== Haloferax volcanii ndk nucleoside-diphosphate kinase [HVO_2740] ==

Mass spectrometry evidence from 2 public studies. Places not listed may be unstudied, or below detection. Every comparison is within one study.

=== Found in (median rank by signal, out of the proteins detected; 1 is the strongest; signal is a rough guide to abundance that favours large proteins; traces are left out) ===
- cultured cells  no. 170 of 2200 (1 study)

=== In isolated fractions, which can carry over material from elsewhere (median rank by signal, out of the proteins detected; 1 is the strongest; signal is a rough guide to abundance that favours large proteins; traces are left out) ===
- cultured cells, membranes  no. 170 of 2200 (1 study)
- cultured cells, soluble fraction  no. 190 of 2200 (1 study)